Major intrinsically disordered Notch2-binding receptor 1 (Minar1) in Mus musculus

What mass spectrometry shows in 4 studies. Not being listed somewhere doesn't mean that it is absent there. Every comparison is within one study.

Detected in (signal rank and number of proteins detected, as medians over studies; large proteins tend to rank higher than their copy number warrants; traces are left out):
* cortical neurons: rank 3700 of 8600 (1 study)

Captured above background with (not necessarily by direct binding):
* PSD95 BioID pull-down vs luciferase BioID control [BioID streptavidin pull-downs from cultured mouse cortical neurons]: 2.9x (n=3)
* PSD95 intrabody-TurboID vs control TurboID, wild-type mice, 1 month [biotinylated proteins captured from hippocampal CA1 pyramidal neurons of mice]: 4.2x (n=4)
* PSD95 intrabody-TurboID vs control TurboID, AppNL-G-F mice, 1 month [biotinylated proteins captured from hippocampal CA1 pyramidal neurons of mice]: 3.3x (n=4)
* PSD95 intrabody-TurboID vs control TurboID, wild-type mice, 6 months [biotinylated proteins captured from hippocampal CA1 pyramidal neurons of mice]: 2.9x (n=4)
* PSD95 intrabody-TurboID vs control TurboID, AppNL-G-F mice, 6 months [biotinylated proteins captured from hippocampal CA1 pyramidal neurons of mice]: 3.5x (n=4); this study has 4 more such comparisons

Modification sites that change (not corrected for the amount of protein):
* S389 phosphorylation (Q8K3V7): TrkC D240A;D242A knock-in vs wild type [cortex of 4-6 week-old mice]: 1.3x higher (n=4)